## mfrn, Mitoferrin, Drosophila melanogaster [Q9VAY3]

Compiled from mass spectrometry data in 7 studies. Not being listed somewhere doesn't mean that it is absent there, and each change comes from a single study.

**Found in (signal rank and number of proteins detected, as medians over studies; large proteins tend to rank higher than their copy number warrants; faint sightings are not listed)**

flight muscle [#970 of 2200 (1 study)]
testis [#2300 of 5700 (1 study)]
head [#2700 of 5300 (3 studies, 540 to 3700)]
prepupa [#4300 of 6900 (1 study)]

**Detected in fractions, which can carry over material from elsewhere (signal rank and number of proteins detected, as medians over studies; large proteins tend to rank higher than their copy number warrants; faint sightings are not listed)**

Kc167 cells, nucleus [#680 of 3600 (1 study)]